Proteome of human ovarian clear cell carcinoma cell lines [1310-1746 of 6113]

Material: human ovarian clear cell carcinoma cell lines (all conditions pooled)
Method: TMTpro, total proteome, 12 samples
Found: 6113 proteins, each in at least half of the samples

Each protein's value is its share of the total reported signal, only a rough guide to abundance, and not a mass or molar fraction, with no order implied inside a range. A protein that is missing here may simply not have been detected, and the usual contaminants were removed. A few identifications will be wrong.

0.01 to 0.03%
ABCF3
ACADSB
ACOT7
ACSL3
ACSL4
ACTR10
ACTR1A
ADAM9
ADI1
AFG2A
AGK
AGRN
AIMP2
AK4
AKAP8
ALDH16A1
ALDH2
ALDH6A1
ALDOC
ALYREF
ANK3
ANKRD17
ANP32A
ANXA7
APLP2
APMAP
ARFGAP1
ARFGEF2
ARFIP1
ARHGAP12
ARHGAP35
ARHGEF1
ARHGEF2
ARID2
ARMT1
ATAD2
ATP5PB
ATP5PO
ATP6V1E1
ATP9A
ATRX
BAG6
BAZ1A
BAZ2A
BCAM
BCCIP
BDH2
BOP1
BRD2
BUB3
C19orf53
CAB39
CAMSAP2
CAP2
CAPG
CAPNS1
CAPZA1
CARM1
CBR1
CC2D1A
CCDC124
CCDC50
CCDC86
CCS
CDC27
CDC40
CEBPZ
CEP97
CHAF1A
CHMP4B
CLTB
CMBL
CMPK1
COG1
COG2
COPS2
CORO7
CPD
CPNE8
CPOX
CPSF2
CRIP2
CRK
CRTAP
CTH
CTPS2
CTSA
CUL5
CWF19L1
CYP51A1
DAP3
DARS2
DCK
DCTN4
DDX20
DDX47
DDX52
DDX54
DENND4C
DHX16
DHX36
DHX8
DIP2B
DNAJB11
DNAJC10
DNAJC9
DSG2
DSTN
ECHDC1
ECI2
ECT2
EDRF1
EEF1E1
EFL1
EHBP1
EIF1AX
EIF2AK2
EIF2AK4
ELMO2
ELOA
ELOB
ELOC
EMD
EML2
EML4
EPHX1
EPS15
ERCC3
ERGIC1
ERLIN1
ERO1A
ERP44
ESD
ESYT2
EXOC1
EXOC2
EXOC3
FAF2
FAM136A
FAM3C
FARP1
FECH
FHOD1
FMR1
FOXK1
FRYL
G3BP2
GALE
GATAD2A
GATAD2B
GBE1
GDA
GGCT
GLB1
GLDC
GNE
GNL2
GNS
GPD1L
GPHN
GRB2
GSTK1
GTF2B
GTF2F1
GTF2F2
GTF3C1
GYS1
H1-0
HACL1
HAT1
HDAC2
HERC2
HMGB3
HNRNPA0
HNRNPLL
HOOK3
HPRT1
HSD17B11
HSPA14
HTATIP2
ILK
INTS1
INTS3
IQGAP3
ITCH
ITGA6
JPT1
KDM2A
KIF23
KIF2A
KIFC1
KIN
KMT2A
LACTB
LAMA5
LEMD3
LGALS3
LMAN1
LRRC47
LSG1
LSS
LUC7L
LYPLA2
MACROH2A2
MAD1L1
MAIP1
MAP2K1
MAP4K5
MARK2
MCU
ME1
MFN1
MICU1
MOGS
MPHOSPH8
MRPL1
MRPL39
MRPL45
MRPS22
MRPS5
MTHFD1L
NAA25
NAA35
NACA
NACC1
NAE1
NANS
NAP1L4
NAPA
NAXE
NCAPG2
NCBP3
NCEH1
NDC80
NDUFV1
NEK9
NFKB1
NHLRC2
NKRF
NOL8
NSD2
NSDHL
NUCB1
NUCB2
NUDT21
NUP54
NUP62
NUP85
NUP88
NVL
NXF1
OAS3
OCRL
OGA
OGFRL1
OTUB1
OXCT1
OXSR1
P3H1
PAF1
PBDC1
PBK
PBXIP1
PC
PCCA
PCID2
PDHB
PDXDC1
PEPD
PFDN6
PFKFB3
PHAX
PHF14
PICALM
PITPNM1
PLEKHA1
PLOD1
PMM2
PMPCA
POLDIP3
POLE
POLR1E
PPAT
PPFIA1
PPIG
PPP1R18
PPP4R1
PPWD1
PRDX2
PRDX5
PRKAG1
PRKAR2A
PRKCA
PRKRA
PSMA5
PSMB3
PSMB5
PSMD5
PSMD7
PTGFRN
PTK2
PTMA
PTPA
PTPN12
PUM3
PUS7
PWP2
RAB13
RAB34
RAC1
RACGAP1
RALBP1
RBBP7
RBM19
RBM22
RBM27
RELCH
REXO2
RFC3
RFC5
RIPK2
RMDN1
ROCK1
RPL27
RPL27A
RPL32
RPL34
RPL37A
RPL38
RPRD2
RPS14
RPS25
RPS6KA3
RUFY1
SAP18
SARS1
SCAMP3
SCFD1
SCYL1
SDHB
SEC22B
SEC23B
SELENBP1
SETD3
SF1
SH3GLB2
SIRT1
SLC16A1
SLC1A5
SLC25A1
SLC26A2
SLC4A1AP
SLC4A2
SMAD4
SMARCA1
SMARCC1
SMPD4
SNAP23
SNRNP40
SNRPA
SNRPB
SNRPD2
SNTB2
SNX9
SPDL1
SPTLC2
SRBD1
SRP9
SRPK1
SRPRB
SRSF11
STAG2
STUB1
SUB1
SUPV3L1
TAP1
TARDBP
TBCD
TBCE
TBL3
TCAF1
TECR
TEX10
TFG
THOC1
THUMPD1
THUMPD3
THYN1
TIMM50
TM9SF2
TMX1
TPD52
TPM3
TPMT
TRAPPC8
TRIM24
TRIP10
TRIP6
TTC1
TTC27
TUBGCP2
TXLNG
UBA3
UBE2K
UBE2L3
UBE2M
UBE2N
UBE2T
UBE3A
UBLCP1
UBXN4
USP34
UTP15
UTP25
UTP6
VAC14
VAT1
VAV2
VCPIP1
VPS33B
VPS35L
WASF2
WBP11
WDR12
WDR3
WDR36
WDR75
XAB2
YAP1
YARS2
YBX3
YTHDC2
YY1
ZC3H14
ZMPSTE24
ZMYM4
ZRANB2